Sus scrofa actin, cytoplasmic 2 (XP_003357976.1)

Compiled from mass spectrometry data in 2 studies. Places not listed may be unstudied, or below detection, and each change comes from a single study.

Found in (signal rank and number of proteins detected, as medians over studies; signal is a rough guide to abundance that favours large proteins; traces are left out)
muscle satellite cells — #2 of 2700 (1 study)

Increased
DMD exon 52 deletion vs wild type, younger than 1 week, in skeletal muscle of domestic pigs: 2.3-fold (n=4)
DMD exon 52 deletion vs wild type, 4 months old, in skeletal muscle of domestic pigs: 2.7-fold (n=4)
DMD exon 52 deletion vs wild type, older than 6 months, in skeletal muscle of domestic pigs: 4.3-fold (n=2)